SCD6, Protein SCD6, Saccharomyces cerevisiae

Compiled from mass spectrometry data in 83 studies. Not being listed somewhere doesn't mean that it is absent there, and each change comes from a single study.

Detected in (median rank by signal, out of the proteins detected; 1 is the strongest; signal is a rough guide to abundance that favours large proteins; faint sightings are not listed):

- colonies	no. 630 of 2500 (1 study)
- meiotic cells	no. 730 of 2600 (1 study)
- cultured cells	no. 960 of 3200 (72 studies, middle half 800 to 1200)

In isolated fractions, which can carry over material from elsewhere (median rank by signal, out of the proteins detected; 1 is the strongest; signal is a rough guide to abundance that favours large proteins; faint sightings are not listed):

- cultured cells, crude membranes	no. 530 of 3500 (1 study)
- cultured cells, 78,000 g pellet	no. 800 of 2800 (1 study)
- cultured cells, soluble fraction	no. 800 of 2700 (1 study)

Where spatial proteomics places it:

- cytosol	yeast cells

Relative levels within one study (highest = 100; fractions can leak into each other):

- fractions of cultured cells: whole 100, crude membranes 82, carbonate-washed membranes 13, ER membranes, Rtn1 immunoisolation 10
- fractions of cultured cells: 30 kDa filter retentate 100, 50 kDa filter retentate 40, 100 kDa filter retentate 30
- fractions of cultured cells: 1,000 g pellet 100, 78,000 g pellet 82, 3,000 g pellet 72, cytosol 63, down to 12,000 g pellet 47

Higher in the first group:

- prior heat shock vs no heat shock, 1 h glucose starvation, in haploid Saccharomyces cerevisiae cells grown in SCD medium: 1.8x (n=4)
- 37 °C vs 23 °C in wild type, in mitochondria isolated from Saccharomyces cerevisiae YPH499 cells: 2.1x (n=4)

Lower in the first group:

- nitrogen limitation (C/N 30) vs carbon limitation, in Saccharomyces cerevisiae chemostat cultures at dilution rate 0.2 per hour: 1.9x (n=2)
- nitrogen limitation (C/N 50) vs carbon limitation, in Saccharomyces cerevisiae chemostat cultures at dilution rate 0.2 per hour: 2.1x (n=2)
- replicatively aged vs young cells, both under caloric restriction, in whole-cell extracts of Saccharomyces cerevisiae cells sorted by replicative age: 34x (n=3)

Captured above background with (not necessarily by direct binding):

- Dhh1-TAP pull-down vs total extract, in TAP-tag purifications from Saccharomyces cerevisiae cells vs total protein extract of Saccharomyces cerevisiae cells: 1500x (n=3)
- Lsm1-TAP pull-down vs total extract, in TAP-tag purifications from Saccharomyces cerevisiae cells vs total protein extract of Saccharomyces cerevisiae cells: 130x (n=3)
- Lsm7-TAP pull-down vs total extract, in TAP-tag purifications from Saccharomyces cerevisiae cells vs total protein extract of Saccharomyces cerevisiae cells: 460x (n=3)
- TurboID-V5-Rts3 vs TurboID-V5-Envy, in streptavidin pull-downs from biotin-labelled Saccharomyces cerevisiae cells treated with rapamycin (200 ng/ml, 30 min): 2.3x (n=3)
- TurboID-V5-Rts3 vs NLS-TurboID-V5-Envy, in streptavidin pull-downs from biotin-labelled Saccharomyces cerevisiae cells treated with rapamycin (200 ng/ml, 30 min): 2x (n=3)

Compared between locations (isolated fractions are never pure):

- Elo3-isolated ER membranes vs whole cell lysate, in Saccharomyces cerevisiae cells expressing Elo3 bait grown in SCD complete medium: 11x lower (n=3)
- Rtn1-isolated ER membranes vs whole cell lysate, in Saccharomyces cerevisiae cells expressing Rtn1 bait grown in SCD complete medium: 5.5x lower (n=3)

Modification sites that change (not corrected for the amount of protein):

- S163 phosphorylation (P45978): rapamycin for 1 h vs untreated, in npr1 deletion cells, in Saccharomyces cerevisiae cells grown in synthetic dextrose complete medium: 1.5x higher (n=3)
- S165 phosphorylation (P45978): nitrogen starvation vs exponential growth, wild type, in Saccharomyces cerevisiae wild-type cells grown in synthetic dextrose complete medium: 3.1x higher (n=6)
- S185 phosphorylation (P45978): nitrogen starvation vs exponential growth, wild type, in Saccharomyces cerevisiae wild-type cells grown in synthetic dextrose complete medium: 2.8x higher (n=6)
- S238 phosphorylation (P45978): 8 days of starvation vs exponential growth, both untreated, in Saccharomyces cerevisiae cells grown in SD medium: quantified only in day 8 untreated (n=3)
- T155 phosphorylation (P45978): rapamycin for 1 h vs untreated, in npr1 deletion cells, in Saccharomyces cerevisiae cells grown in synthetic dextrose complete medium: 1.7x higher (n=3)